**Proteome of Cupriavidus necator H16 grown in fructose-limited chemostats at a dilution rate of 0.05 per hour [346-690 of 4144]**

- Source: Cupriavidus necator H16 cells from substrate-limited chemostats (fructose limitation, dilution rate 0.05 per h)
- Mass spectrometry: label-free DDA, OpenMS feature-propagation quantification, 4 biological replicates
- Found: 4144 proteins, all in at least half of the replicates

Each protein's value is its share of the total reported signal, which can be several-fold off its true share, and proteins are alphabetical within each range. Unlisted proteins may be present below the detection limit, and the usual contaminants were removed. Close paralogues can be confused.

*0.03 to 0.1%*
Symbol	Accession	Protein
acaD	Q0KEG1	3-methylmercaptopropionyl-CoA dehydrogenase
accA	Q0KCA7	Acetyl-coenzyme A carboxylase carboxyl transferase subunit alpha
accC2	Q0K6X4	Biotin carboxylase
accD	Q0K8H8	Acetyl-coenzyme A carboxylase carboxyl transferase subunit beta
ackA	Q0K0Q9	Acetate kinase
acnB	Q0K3Q9	Aconitate hydratase B
adhC	Q0K1Y8	S-(hydroxymethyl)glutathione dehydrogenase
argF	Q0K783	Ornithine carbamoyltransferase
argH	Q0K7M0	Argininosuccinate lyase
argS	Q0KFB0	Arginine--tRNA ligase
aroA	Q0KDH9	3-phosphoshikimate 1-carboxyvinyltransferase
aroB	Q0K669	3-dehydroquinate synthase
aroG2	Q0K2A7	Phospho-2-dehydro-3-deoxyheptonate aldolase
aspS	Q0KEG8	Aspartate--tRNA(Asp/Asn) ligase
bamC	Q0KCC5	Outer membrane protein assembly factor BamC
bhmT	Q0KFB9	Methionine synthase
cafA2	Q0K8K8	Ribonuclease E
carB2	Q0K8Y0	Carbamoyl phosphate synthase large chain
cbbTC	P21725	Transketolase, chromosomal
clpA	Q0K794	ATP-dependent Clp protease ATP-binding subunit ClpA
clpP	Q0KBK4	ATP-dependent Clp protease proteolytic subunit
clpX	Q0KBK3	ATP-dependent Clp protease ATP-binding subunit ClpX
coaE	Q0K6N9	Dephospho-CoA kinase
copA	Q0JZ57	Copper resistance protein A, multi-copper oxidase
coxG1	Q0KEI7	Carbon monoxide dehydrogenase
cpaF2	Q0K4T6	CpaF family protein
cpaF3	Q0KCZ5	Flp pilus assembly ATPase CpaF
cysI1	Q0K7E6	Nitrite/sulfite reductase
cysK1	Q0KDG7	Cysteine synthase
cysN1	Q0K7F0	sulfate adenylyltransferase
cysS	Q0KCA9	Cysteine--tRNA ligase
czcB2	Q0K035	Cobalt-zinc-cadmium resistance efflux pump
dapB	Q0K705	4-hydroxy-tetrahydrodipicolinate reductase
dapE	Q0KA02	Succinyl-diaminopimelate desuccinylase
dbpA	Q0KFL0	ATP-dependent RNA helicase
ddl	Q0K6M6	D-alanine--D-alanine ligase
dnaJ	Q0K758	Chaperone protein DnaJ
dnaN	Q0KFR7	Beta sliding clamp
dxs	Q0K860	1-deoxy-D-xylulose-5-phosphate synthase
edd2	Q0JY25	Phosphogluconate dehydratase
fabG	Q0K8M1	3-oxoacyl-[acyl-carrier-protein] reductase
fadD3	Q0K6K9	Long-chain-fatty-acid--CoA ligase
fahA	Q0K0L9	fumarylacetoacetase
fbp1	Q0KCY0	Fructose-1,6-bisphosphatase class 1 1
fbp2	P19911	Fructose-1,6-bisphosphatase class 1 2
fdhA1	Q0K7K8	Formate dehydrogenase alpha subunit (Fe4S4 domain)
ffh	Q0K6Q5	Signal recognition particle protein
folD	Q0KBW5	Bifunctional protein FolD
frcR	Q0K140	ROK family protein
ftsY	Q0KEQ7	Signal recognition particle receptor FtsY
fur	Q0K703	Ferric uptake regulation protein
gatA3	Q0KBI0	Glutamyl/Aspartyl-tRNA(Gln/Asp) amidotransferasesubunit A
gatB	Q0KFG1	Aspartyl/glutamyl-tRNA(Asn/Gln) amidotransferase subunit B
gbd	Q0KBD6	Iron-containing alcohol dehydrogenase
gcvH	Q0K5P4	Glycine cleavage system H protein
gcvP	Q0K5P3	Glycine dehydrogenase (decarboxylating)
ggt	Q0KCN2	Glutathione hydrolase proenzyme
glmS	Q0KF06	Glutamine--fructose-6-phosphate aminotransferase [isomerizing]
glmU	Q0KF07	Bifunctional protein GlmU
glnS	Q0K808	Glutamine--tRNA ligase
gloA5	Q0JYY7	Glyoxalase/bleomycin resistance/extradiol dioxygenase family protein
gltB1	Q0K672	Glutamate synthase [NADPH] large chain
gltX	Q0K926	Glutamate--tRNA ligase
glyS	Q0KEA0	Glycine--tRNA ligase beta subunit
gmd	Q0K7P5	GDP-mannose 4,6-dehydratase
gpmA	Q0KET8	2,3-bisphosphoglycerate-dependent phosphoglycerate mutase
gpsA	Q0KET4	Glycerol-3-phosphate dehydrogenase [NAD(P)+]
greA1	Q0K8Y1	Transcription elongation factor GreA
grpE	Q0KCJ3	Protein GrpE
gshB	Q0KEU7	Glutathione synthetase
guaA	Q0KA43	GMP synthase [glutamine-hydrolyzing]
guaB	Q0KA41	Inosine-5'-monophosphate dehydrogenase
gyrB	Q0KFR6	DNA gyrase subunit B
H16_A0013	Q0KFQ6	Uncharacterized protein
H16_A0057	Q0KFL2	DUF4382 domain-containing protein
H16_A0106	Q0KFG3	Lactoylglutathione lyase or related lyase
H16_A0118	Q0KFF1	DUF484 family protein
H16_A0161	Q0KFA8	Thiol:disulfide interchange protein
H16_A0172	Q0KF97	3-sulfinopropanoyl-CoA desulfinase
H16_A0173	Q0KF96	2-hydroxychromene-2-carboxylate isomerase
H16_A0231	Q0KF38	3-deoxy-D-manno-oct-2-ulosonic acid (Kdo) hydroxylase
H16_A0281	Q0KEY9	Diadenosine tetraphosphate (Ap4A) hydrolase
H16_A0355	Q0KER5	Pirin family protein
H16_A0359	Q0KER1	ABC-type transporter, periplasmic component: NitT family
H16_A0364	Q0KEQ6	Insulinase family protein
H16_A0388	Q0KEN3	Lipopolysaccharide export system ATP-binding protein LptB
H16_A0492	Q0KEC9	Phospholipid-binding protein
H16_A0563	Q0KE59	Probable extra-cytoplasmic solute receptor
H16_A0602	Q0KE21	3-hydroxyacyl-CoA dehydrogenase
H16_A0743	Q0KDN0	SDR family oxidoreductase
H16_A0745	Q0KDM8	Aldehyde dehydrogenase family protein
H16_A0753	Q0KDM0	Thioredoxin reductase
H16_A0771	Q0KDK3	ABC-type transporter, periplasmic component: PAAT family
H16_A0788	Q0KDI6	OmpA family protein
H16_A0883	Q0KD91	Uncharacterized protein
H16_A0917	Q0KD58	DUF853 domain-containing protein
H16_A0931	Q0KD44	Dehydrogenase with different specificities (Related to short-chain alcohol dehydrogenases)
H16_A0935	Q0KD40	ABC-type transporter, periplasmic component
H16_A0969	Q0KD09	Diguanylate cyclase
H16_A0980	Q0KCZ8	Uncharacterized protein
H16_A0993	Q0KCY5	Membrane protein
H16_A1014	Q0KCW5	Adenine deaminase
H16_A1046	Q0KCT3	NAD(P)H-quinone oxidoreductase
H16_A1067	Q0KCR3	Acyl-CoA dehydrogenase
H16_A1099	Q0KCN1	Phosphotransferase family protein
H16_A1110	Q0KCM0	Probable extra-cytoplasmic solute receptor
H16_A1118	Q0KCL2	MoxR family ATPase
H16_A1165	Q0KCG5	Fe-S assembly protein IscX
H16_A1180	Q0KCF0	Circularly permuted type 2 ATP-grasp protein
H16_A1192	Q0KCD8	Carbonic anhydrase / acetyltransferase
H16_A1199	Q0KCD1	Ferredoxin--NADP reductase 1
H16_A1414	Q0KBS2	ABC transporter permease
H16_A1475	Q0KBL1	Acetylornithine deacetylase/Succinyl-diaminopimelate desuccinylase or related deacylas
H16_A1499	Q0KBJ0	Periplasmic chaperone PpiD
H16_A1528	Q0KBG1	Acetyl-CoA C-acyltransferase
H16_A1555	Q0KBD4	Probable extra-cytoplasmic solute receptor
H16_A1648	Q0KB41	Glutathione S-transferase
H16_A1883	Q0KAI7	Probable extra-cytoplasmic solute receptor
H16_A1926	Q0KAE4	DUF1993 domain-containing protein
H16_A2012	Q0KA59	Putative thymidine phosphorylase 1
H16_A2018	Q0KA53	Acyl-CoA synthetase (NDP forming)
H16_A2036	Q0KA35	Membrane protease subunits, stomatin/prohibitin homologs
H16_A2039	Q0KA32	Putative phosphoenolpyruvate synthase regulatory protein
H16_A2046	Q0KA25	Hypothetical outer membrane protein
H16_A2146	Q0K9S8	Probable extra-cytoplasmic solute receptor
H16_A2162	Q0K9R2	Probable extra-cytoplasmic solute receptor
H16_A2179	Q0K9P5	Glyoxalase/bleomycin resistance/dioxygenase family protein
H16_A2270	Q0K9F4	PhoH family protein
H16_A2290	Q0K9D5	Acyl carrier protein phosphodiesterase
H16_A2344	Q0K981	Probable Fe(2+)-trafficking protein
H16_A2496	Q0K8T7	Amidase related to nicotinamidase,Isochorismatase family
H16_A2510	Q0K8S3	Uncharacterized protein
H16_A2591	Q0K8J7	Ferredoxin
H16_A2592	Q0K8J6	Ferredoxin--NADP reductase 2
H16_A2662	Q0K8C9	PLP-dependent aminotransferase family protein
H16_A2763	Q0K829	Tautomerase
H16_A2973	Q0K7H2	ATPase
H16_A2974	Q0K7H1	Cell division protein ZapA
H16_A3004	Q0K7E1	3-Hydroxyisobutyrate dehydrogenase
H16_A3024	Q0K7C2	2-Polyprenylphenol hydroxylase
H16_A3055	Q0K791	Glyoxalase
H16_A3060	Q0K786	Nucleotide-binding protein H16_A3060
H16_A3134	Q0K712	2-hydroxychromene-2-carboxylate isomerase
H16_A3150	Q0K6Z6	DUF937 domain-containing protein
H16_A3176	Q0K6X0	Carbohydrate kinase family protein
H16_A3267	Q0K6N0	Glutathione-dependent peroxiredoxin
H16_A3285	Q0K6L2	Probable extra-cytoplasmic solute receptor
H16_A3293	Q0K6K4	ABC transporter permease
H16_A3307	Q0K6J5	enoyl-CoA hydratase
H16_A3331	Q0K6H1	Thiol:disulfide interchange protein
H16_A3402	Q0K6A1	Porin
H16_A3488	Q0K615	Dienelactone hydrolase family protein
H16_A3519	Q0K5Z3	Universal stress protein
H16_A3570	Q0K5U3	C-type cytochrome
H16_A3591	Q0K5S2	GntR family transcriptional regulator
H16_A3593	Q0K5S0	2-(1,2-epoxy-1,2-dihydrophenyl)acetyl-CoA isomerase
H16_A3655	Q0K5K9	ABC transporter substrate-binding protein
H16_A3676	Q0K5I8	Alpha-2-macroglobulin
H16_A3688	Q0K5H6	ABC transporter substrate-binding protein
H16_A3701	Q0K5G4	LysM peptidoglycan-binding domain-containing protein
H16_B0053	Q0K565	Probable extra-cytoplasmic solute receptor
H16_B0054	Q0K564	GntR family transcriptional regulator
H16_B0175	Q0K4U8	Dienelactone hydrolase family protein
H16_B0194	Q0K4S9	NirD/YgiW/YdeI family stress tolerance protein
H16_B0346	Q0K4C8	Probable extra-cytoplasmic solute receptor
H16_B0512	Q0K3W5	Probable extra-cytoplasmic solute receptor
H16_B0520	Q0K3V7	Conserved hypothetical membrane protein
H16_B0713	Q0K3B4	SDR family NAD(P)-dependent oxidoreductase
H16_B0857	Q0K2X5	Polyketide cyclase
H16_B1033	Q0K2F0	Probable extra-cytoplasmic solute receptor
H16_B1096	Q0K287	Putative peptidase, M20A subfamily
H16_B1105	Q0K278	M20/M25/M40 family metallo-hydrolase
H16_B1121	Q0K262	Antibiotic biosynthesis monooxygenase
H16_B1208	Q0K1X6	Endoribonuclease
H16_B1209	Q0K1X5	D-aminoacylase
H16_B1280	Q0K1Q4	Probable extra-cytoplasmic solute receptor
H16_B1297	Q0K1N7	Glucose 1-dehydrogenase
H16_B1372	Q0K1G3	CoA transferase
H16_B1405	Q0K1D0	Carboxymuconolactone decarboxylase family protein
H16_B1505	Q0K132	Putative transcriptional regulator
H16_B1639	Q0K0Q0	DegT/DnrJ/EryC1/StrS aminotransferase family protein
H16_B1642	Q0K0P7	Bifunctional UDP-4-keto-pentose/UDP-xylose synthase
H16_B1876	Q0K016	Transcriptional regulator
H16_B1920	Q0JZX2	Hydrolase
H16_B2001	Q0JZP1	Probable extra-cytoplasmic solute receptor
H16_B2084	Q0JZF8	Uncharacterized protein
H16_B2136	Q0JZA6	Vanillate O-demethylase oxidoreductase VanB
H16_B2178	Q0JZ64	Peptidyl-prolyl cis-trans isomerase
H16_B2232	Q0JZ10	Lipoprotein
H16_B2250	Q0JYZ2	Glycosyl hydrolase
H16_B2402	Q0JYJ0	DUF3606 domain-containing protein
H16_B2415	Q0JYH7	ImpA N-terminal domain-containing protein
H16_B2502	Q0JY90	ABC-type transporter, periplasmic component
H16_B2514	Q0JY78	Glutathione S-transferase
hcaD	Q0K5T8	Flavocytochrome C
hemB	Q0K650	Delta-aminolevulinic acid dehydratase
hemL	Q0KDN9	Glutamate-1-semialdehyde 2,1-aminomutase
hflC1	Q0K970	Protein HflC
hisD	Q0K687	Histidinol dehydrogenase
hisG	Q0K686	ATP phosphoribosyltransferase
hisS	Q0K963	Histidine--tRNA ligase
hldA	Q0KDH1	D-beta-D-heptose 7-phophosphate kinase
hldD	Q0KDH0	ADP-L-glycero-D-manno-heptose-6-epimerase
hoxB	Q79IP7	hydrogenase (acceptor)
hoxJ	Q7WXU0	histidine kinase
hoxO	P31910	Hydrogenase expression/formation protein HoxO
hoxQ	P31911	Hydrogenase expression/formation protein HoxQ
hprT	Q0K6Q4	Hypoxanthine-guanine phosphoribosyltransferase
hslU	Q0KF69	ATP-dependent protease ATPase subunit HslU
hypC	P31900	Hydrogenase maturation factor HypC
ibpA1	Q0KBR3	Hsp20/alpha crystallin family protein
icmF	Q0JYH6	Hypothetical IcmF-like protein
ileS	Q0K7A0	Isoleucine--tRNA ligase
ilvB	Q0KCU4	Acetolactate synthase
ilvD	Q0K4J3	Dihydroxy-acid dehydratase
ilvE	Q0KE61	Branched-chain-amino-acid aminotransferase
ilvH	Q0KCU3	Acetolactate synthase small subunit
infC	Q0KBZ2	Translation initiation factor IF-3
iscU	Q0KCH1	Iron-sulfur cluster assembly scaffold protein IscU
ispH	Q0JZ73	4-hydroxy-3-methylbut-2-enyl diphosphate reductase
ivd2	Q0KA98	Isovaleryl-CoA dehydrogenase, mitochondrial
kdgK	Q0K1X2	2-Keto-3-deoxygluconate kinase
ldcC	Q0K7L5	Arginine/lysine/ornithine decarboxylase
leuA	Q0KCT8	2-isopropylmalate synthase
leuB3	Q0K8H0	3-isopropylmalate dehydrogenase
leuC3	Q0K8G8	3-isopropylmalate dehydratase large subunit
leuD	Q0K8G9	3-isopropylmalate dehydratase small subunit
leuS	Q0K707	Leucine--tRNA ligase
livF2	Q0K7C0	ABC transporter ATP-binding protein
ltaA	Q0K830	L-threonine aldolase
maiA	Q0KD52	Maleate isomerase
map	Q0KA15	Methionine aminopeptidase
metF	Q0KF23	Methylenetetrahydrofolate reductase
metH	Q0KFB8	Methionine synthase
metY1	Q0KC18	O-Acetylhomoserine sulfhydrylase
minE	Q0KFI5	Cell division topological specificity factor
mmsA2	Q0K5K0	methylmalonate-semialdehyde dehydrogenase (CoA acylating)
mog	Q0K885	Molybdopterin adenylyltransferase
murA	Q0K685	UDP-N-acetylglucosamine 1-carboxyvinyltransferase
murD	Q0K6M2	UDP-N-acetylmuramoylalanine--D-glutamate ligase
nppD	Q0KEX7	Nitronate monooxygenase
nrdA	Q0K6R1	Ribonucleoside-diphosphate reductase
ntrC	Q0K993	DNA-binding transcriptional regulator NtrC
nuoG	Q0KCS4	NADH-quinone oxidoreductase
nuoI	Q0KCS2	NADH-quinone oxidoreductase subunit I
nusB	Q0K7T8	Transcription antitermination protein NusB
obg	Q0K6P6	GTPase Obg
paaH2	Q0KCM8	3-hydroxyacyl-CoA dehydrogenase
panC	Q0K7I6	Pantothenate synthetase
parB4	Q0K5L9	Chromosome partitioning protein ParB
pcm	Q0K7R8	Protein-L-isoaspartate O-methyltransferase
pdxH	Q0K7Z0	Pyridoxine/pyridoxamine 5'-phosphate oxidase
pdxJ	Q0K8N6	Pyridoxine 5'-phosphate synthase
pepQ	Q0KEB5	Xaa-Pro aminopeptidase
pgk	Q0KE56	Phosphoglycerate kinase
phaR	Q0KBP6	Polyhydroxyalkanoate synthesis repressor PhaR
phaZc	Q4W8C9	3-hydroxybutyrate-oligomer hydrolase
pheS	Q0KBY9	Phenylalanine--tRNA ligase alpha subunit
PHG151	Q7WXI3	DUF2813 domain-containing protein
PHG179	Q7WXF5	Preprotein translocase subunit SecA
PHG287	Q7WX55	DNA-binding protein
phnD2	Q0K4I0	ABC-type transporter, periplasmic component: PhnT family
pilM	Q0K663	Type IV pilus assembly protein PilM
pilN2	Q0K664	Ferrous iron transporter B
pilU	Q0K743	PilT/PilU family type 4a pilus ATPase
pilY1	Q0KEK2	Pilus assembly protein PilY
pip	Q0JY77	Proline iminopeptidase
pmbA	Q0K887	Metalloprotease PmbA
prfB	Q0KCG1	Peptide chain release factor 2
proA	Q0K710	Gamma-glutamyl phosphate reductase
proB	Q0K6P7	Glutamate 5-kinase
proC	Q0K740	Pyrroline-5-carboxylate reductase
proS	Q0K6Q0	Proline--tRNA ligase
prpC2	Q0K8F3	Citrate synthase
purB	Q0K722	Adenylosuccinate lyase
purC	Q0KE53	Phosphoribosylaminoimidazole-succinocarboxamide synthase
purF	Q0K8I2	Amidophosphoribosyltransferase
pyrC	Q0KEE2	Dihydroorotase
pyrE	Q0KF45	Orotate phosphoribosyltransferase
pyrF	Q0K6Y9	Orotidine 5'-phosphate decarboxylase
pyrG	Q0KCE5	CTP synthase
pyrH	Q0KA18	Uridylate kinase
qcrA	Q0K6A5	Ubiquinol-cytochrome c reductase iron-sulfur subunit
recA	Q0KE78	Protein RecA
rfbF	Q0K7Q2	Glucose-1-phosphate cytidylyltransferase
ribBA	Q0K7U0	3,4-dihydroxy-2-butanone 4-phosphate synthase
rplO	Q0K638	Large ribosomal subunit protein uL15
rplU	Q0K6P4	Large ribosomal subunit protein bL21
rpmA	Q0K6P5	Large ribosomal subunit protein bL27
rpmE2	Q0K929	Large ribosomal subunit protein bL31B
rpoD1	Q0KB63	RNA polymerase sigma factor RpoD
rpoS	Q0K953	RNA polymerase sigma factor RpoS
rpoZ	Q0KD22	DNA-directed RNA polymerase subunit omega
rpsC	Q0K625	Small ribosomal subunit protein uS3
rpsI	Q0KED8	Small ribosomal subunit protein uS9
rpsK	Q0K643	Small ribosomal subunit protein uS11
rsmH	Q0K6L6	Ribosomal RNA small subunit methyltransferase H
scpB	Q0K9B5	Putative transcriptional regulator (Ypuh-like)
secA	Q0K6N3	Protein translocase subunit SecA
serC	Q0KDI3	Phosphoserine aminotransferase
slpA	Q0KCC2	peptidylprolyl isomerase
smc	Q0KA09	Chromosome partition protein Smc
soxZ	Q0K5U5	Sulfur oxidation protein (SoxZ)
ssb	P59927	Single-stranded DNA-binding protein
sseA	Q0K855	Sulfurtransferase
suhB	Q0KCB6	Inositol-1-monophosphatase
sun1	Q0K7A5	RsmB/NOP family class I SAM-dependent RNA methyltransferase
surA	Q0KEA9	Chaperone SurA
tal	Q0K979	Transaldolase
thrS	Q0KBZ3	Threonine--tRNA ligase
tktA	Q0K6Z9	Transketolase
tolB	Q0K7W5	Tol-Pal system protein TolB
tpiA	Q0KCT2	Triosephosphate isomerase
trpD	Q0K6I1	Anthranilate phosphoribosyltransferase
trpD2	Q0KER4	Anthranilate phosphoribosyltransferase
trpS	Q0KEA6	Tryptophan--tRNA ligase
ttuD1	Q0K5R2	Glycerate kinase
tyrS	Q0KED1	Tyrosine--tRNA ligase
ubiG	Q0KDI7	Ubiquinone biosynthesis O-methyltransferase
ugd	Q0KDH2	UDP-glucose 6-dehydrogenase
upp	Q0KD57	Uracil phosphoribosyltransferase
yaeQ	Q0K803	YaeQ family protein
ychF	Q0K6G9	Ribosome-binding ATPase YchF
zntA	Q0K9A4	Putative heavy metal transporting P-type ATPase
zwf3	Q0JY26	Glucose-6-phosphate 1-dehydrogenase

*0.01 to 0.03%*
Gene	Accession	Protein
can	Q0KFA0	Carbonic anhydrase 2
carA	Q0K8X8	Carbamoyl phosphate synthase small chain
cbbKP	P50320	Phosphoglycerate kinase, plasmid
coxS2	Q0KDS3	(2Fe-2S)-binding protein
ctaC	Q0KES8	Cytochrome c oxidase subunit 2
fumC	Q0K515	Fumarate hydratase class II
gabD3	Q0K100	NADP-dependent succinate-semialdehyde dehydrogenase I
guaD	Q0KCW6	Guanine deaminase
H16_A1019	Q0KCW0	ABC-type transporter, periplasmic component: SulT family
H16_A1714	Q0K0C2	MaoC family dehydratase
H16_A2791	Q0K801	Uncharacterized protein
H16_A3262	Q0K6N5	ATP-binding protein
H16_B1259	Q0K1S5	Uncharacterized protein
H16_B1732	Q0K0G0	SDR family oxidoreductase
hipO	Q0K6J8	Amidohydrolase
lysA2	Q0K660	Diaminopimelate decarboxylase
pilH	Q0KDN6	Response regulator
ppc	Q0K7M4	Phosphoenolpyruvate carboxylase
secB	Q0KET5	Protein-export protein SecB
xth	Q0KF46	Exodeoxyribonuclease III